**gstt1b Glutathione transferase in Danio rerio**

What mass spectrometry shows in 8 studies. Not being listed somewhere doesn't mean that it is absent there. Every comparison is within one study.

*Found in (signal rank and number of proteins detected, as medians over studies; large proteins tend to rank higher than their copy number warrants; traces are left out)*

  liver; #430 of 3000 (2 studies, 260 to 600)
  heart; #370 of 1200 (1 study)
  endothelial cells; #610 of 2000 (1 study)
  atrium; #1100 of 5300 (1 study)
  ventricle; #1200 of 5000 (1 study)
  larval trunk; #1400 of 5700 (1 study)
  larva; #1500 of 6000 (1 study)
  eye; #1200 of 2700 (1 study)